TG 42:0

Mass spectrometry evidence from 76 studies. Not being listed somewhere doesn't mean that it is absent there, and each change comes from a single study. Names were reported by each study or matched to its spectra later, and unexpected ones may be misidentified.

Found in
blood plasma (Homo sapiens) | 15 studies
blood serum (Homo sapiens) | 6 studies
feces (Homo sapiens) | 4 studies
liver (Mus musculus) | 4 studies
subcutaneous adipose tissue (Homo sapiens) | 3 studies
sciatic nerve (Mus musculus) | 3 studies
blood plasma (Mus musculus) | 3 studies
cerebral cortex (Mus musculus) | 3 studies
visceral adipose tissue (Homo sapiens) | 2 studies
Huh-7 Lok cells (Homo sapiens) | 2 studies
kidney (Mus musculus) | 2 studies
retina (Mus musculus) | 2 studies
basal ganglia (Mus musculus) | 2 studies
cerebellum (Mus musculus) | 2 studies
hippocampus (Mus musculus) | 2 studies
hypothalamus (Mus musculus) | 2 studies
medulla (Mus musculus) | 2 studies
midbrain (Mus musculus) | 2 studies
olfactory bulb (Mus musculus) | 2 studies
pons (Mus musculus) | 2 studies
thalamus (Mus musculus) | 2 studies
blood plasma (Rattus norvegicus) | 2 studies
feces (microbial community with Homo sapiens) | 2 studies
eggs (Aedes albopictus) | 1 study
blood plasma (Bos taurus) | 1 study
head (Drosophila melanogaster) | 1 study
adipocytes (Homo sapiens) | 1 study
Huh7 cells (Homo sapiens) | 1 study
GSC 8-11 cells (Homo sapiens) | 1 study
pancreatic cyst fluid (Homo sapiens) | 1 study
skeletal muscle (Homo sapiens) | 1 study
muscle (Homo sapiens) | 1 study
K562 cells (Homo sapiens) | 1 study
BT-549 cells (Homo sapiens) | 1 study
liver (Homo sapiens) | 1 study
prostate (Homo sapiens) | 1 study
22Rv1 cells (Homo sapiens) | 1 study
hepatocytes (Homo sapiens) | 1 study
HCT116 cells (Homo sapiens) | 1 study
intestinal lumen (Homo sapiens) | 1 study
stool (Homo sapiens) | 1 study
HEK293T cells (Homo sapiens) | 1 study
thyroid (Homo sapiens) | 1 study
aortic valve (Homo sapiens) | 1 study
Hep3B cells (Homo sapiens) | 1 study
dorsal root ganglion (Mus musculus) | 1 study
macrophages (Mus musculus) | 1 study
skeletal muscle (Mus musculus) | 1 study
cecum (Mus musculus) | 1 study
cecum (Mus musculus with Bacteroides thetaiotaomicron) | 1 study
ear skin (Mus musculus) | 1 study
lung airways (Mus musculus) | 1 study
heart (Mus musculus) | 1 study
inguinal adipose tissue (Mus musculus) | 1 study
perigonadal adipose tissue (Mus musculus) | 1 study
feces (Mus musculus) | 1 study
CD4+ T cells (Mus musculus) | 1 study
supraspinatus muscle (Rattus norvegicus) | 1 study
distal colon (Rattus norvegicus) | 1 study
colon (Rattus norvegicus) | 1 study
intestinal neoplasm (Rattus norvegicus) | 1 study
liver (Rattus norvegicus) | 1 study
blood serum (Rattus norvegicus) | 1 study
kidney (Rattus norvegicus) | 1 study
lung (Rattus norvegicus) | 1 study

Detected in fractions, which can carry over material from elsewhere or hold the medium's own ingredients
cultured cells, culture medium (Veillonella parvula) | 1 study

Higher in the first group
calcific vs mildly diseased section, in bicuspid aortic valve tissue from male patients with fibro-calcific aortic valve disease: 2.8-fold (n=4)
saturated fat diet (4 weeks) vs baseline, in blood plasma from adult women: 4.6-fold (n=7)
2 h after GLA-rich meal vs fasting baseline, in blood plasma of healthy adults in a meal-challenge crossover study: 3-fold (n=22)
2 h after control fat meal vs fasting baseline, in blood plasma of healthy adults in a meal-challenge crossover study: 3.4-fold (n=20)
2 h vs 0 h after a control-fat meal, in blood plasma of healthy adult volunteers: 5.5-fold (n=20)
4 h vs 0 h after a control-fat meal, in blood plasma of healthy adult volunteers: 3.5-fold (n=20)
2 h vs 0 h after a gamma-linolenic acid (borage oil) meal, in blood plasma of healthy adult volunteers: 5.2-fold (n=22)
4 h vs 0 h after a gamma-linolenic acid (borage oil) meal, in blood plasma of healthy adult volunteers: 3.4-fold (n=22)
2 h after control fat meal vs before the meal, in blood plasma of healthy adults: 3.1-fold (n=20)
4 h after control fat meal vs before the meal, in blood plasma of healthy adults: 2.2-fold (n=20)
2 h after GLA-rich borage oil meal vs before the meal, in blood plasma of healthy adults: 2.9-fold (n=22)
4 h after GLA-rich borage oil meal vs before the meal, in blood plasma of healthy adults: 2-fold (n=22)
2 h vs 0 h after control fat meal, in blood plasma of healthy adults: 2.9-fold (n=20)
4 h vs 0 h after control fat meal, in blood plasma of healthy adults: 2.1-fold (n=20)
2 h vs 0 h after gamma-linolenic acid fat meal, in blood plasma of healthy adults: 2.8-fold (n=22)
4 h vs 0 h after gamma-linolenic acid fat meal, in blood plasma of healthy adults: 2-fold (n=22)
2 h vs 0 h after a control fat meal, in blood plasma of healthy adults: 14-fold (n=20)
4 h vs 0 h after a control fat meal, in blood plasma of healthy adults: 7.6-fold (n=20)
2 h vs 0 h after a gamma-linolenic acid-rich fat meal, in blood plasma of healthy adults: 8-fold (n=22)
4 h after GLA fat meal vs baseline, in blood plasma of healthy adult volunteers: 3-fold (n=22)
2 h after control fat meal vs baseline, in blood plasma of healthy adult volunteers: 5.1-fold (n=20)
4 h after control fat meal vs baseline, in blood plasma of healthy adult volunteers: 3.3-fold (n=20)
2 h vs 0 h after control fat meal, in blood plasma of healthy adult humans: 17-fold (n=20)
4 h vs 0 h after control fat meal, in blood plasma of healthy adult humans: 9.4-fold (n=20)
2 h vs 0 h after gamma-linolenic acid fat meal, in blood plasma of healthy adult humans: 13-fold (n=22)
4 h vs 0 h after gamma-linolenic acid fat meal, in blood plasma of healthy adult humans: 7.9-fold (n=22)
2 h after control fat meal vs before the meal, in blood plasma of healthy adults: 6.5-fold (n=20)
4 h after control fat meal vs before the meal, in blood plasma of healthy adults: 4.1-fold (n=20)
2 h after GLA-rich borage oil meal vs before the meal, in blood plasma of healthy adults: 6.4-fold (n=22)
4 h after GLA-rich borage oil meal vs before the meal, in blood plasma of healthy adults: 4-fold (n=22)
4 h after control fat meal vs before the meal, in blood plasma of healthy adults: 5.9-fold (n=20)
4 h after gamma-linolenic acid (borage oil) meal vs before the meal, in blood plasma of healthy adults: 6.7-fold (n=22)
lauric acid-rich diet vs normal chow, both with vehicle, in plasma of female mice with experimental autoimmune encephalomyelitis: 680-fold (n=9)
after meal vs before meal, control low-fat diet, in blood plasma of rats fed a low-fat control diet: 2.2-fold (n=10)
after meal vs before meal, high-fat diet, in blood plasma of rats fed a high-fat diet: 3.3-fold (n=10)
high-fat diet vs low-fat control diet, after meal, in blood plasma of rats fed a high-fat diet vs blood plasma of rats fed a low-fat control diet: 2.6-fold (n=10)
spt deletion vs wild type, in Bacteroides thetaiotaomicron VPI-5482 cultures grown in minimal medium with lactose: 1.8-fold (n=3)
exclusive enteral nutrition diet vs omnivore diet, in stool of healthy adult volunteers: 18-fold (n=10)
vegan diet vs omnivore diet, in stool of healthy adult volunteers: 9.7-fold (n=8)
age 24 months vs birth, in feces of infants and young children: 3.9-fold (n=40)
outer layer of 3D spheroid vs 2D monolayer, in human HCT 116 colon carcinoma cells: 4.5-fold (n=4)
fatty acid-enriched medium vs untreated, in cultured primary human hepatocytes: 2.3-fold (n=4)
ozone vs filtered air, saline-sensitized, in microdissected lung airways of adult male BALB/c mice: 2-fold (n=8)
10 days after rotator cuff tear vs before tear, in left supraspinatus muscle of rats: 3.6-fold (n=5)
30 days after rotator cuff tear vs before tear, in left supraspinatus muscle of rats: 4-fold (n=5)
60 days after rotator cuff tear vs before tear, in left supraspinatus muscle of rats: 11-fold (n=5)

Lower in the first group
1 month vs baseline on the Ornish diet, in plasma of obese postmenopausal breast cancer survivors on the Ornish diet weight-loss program: 4.5-fold (n=10)
6 months vs baseline on the Ornish diet, in plasma of obese postmenopausal breast cancer survivors on the Ornish diet weight-loss program: 4.3-fold (n=10)
repeated closed-head impacts vs sham, 4 h after, in serum of adult male and female Sprague-Dawley rats: 2.3-fold (n=11)
fish oil vs control, in colon of rats: 3.3-fold (n=3)
fish oil vs no fish oil, both with AOM, in colon of rats: 2.7-fold (n=3)
fish oil vs no fish oil, without tumor, in distal colon of rats: 2.1-fold (n=3)
Spade vs wild type at 10 weeks, in ear skin of mice at 10 weeks of age: quantified only in WT 10w (n=3)
specific-pathogen-free microbiota vs germ-free, in feces of adult C57BL/6 mice: 2.4-fold (n=6)
oleic acid (24 h) vs basal medium, in wild-type PNPLA3 cells, in human Hep3B cells expressing wild-type PNPLA3: 2.6-fold (n=12)
house dust mite sensitization vs saline, filtered air, in microdissected lung airways of adult male BALB/c mice: 1.8-fold (n=8)